T-complex protein 1 subunit gamma (CCT3) in Chlorocebus sabaeus

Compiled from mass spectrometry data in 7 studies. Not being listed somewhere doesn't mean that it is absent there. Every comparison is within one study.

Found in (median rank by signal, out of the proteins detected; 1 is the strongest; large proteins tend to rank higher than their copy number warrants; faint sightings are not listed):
COS-7 cells	rank 180 of 7900 (1 study)
Vero E6 cells (Chlorocebus sabaeus with Severe acute respiratory syndrome coronavirus 2)	rank 140 of 2900 (6 studies, 110 to 190)
Vero E6 cells	rank 190 of 5100 (2 studies, 180 to 200)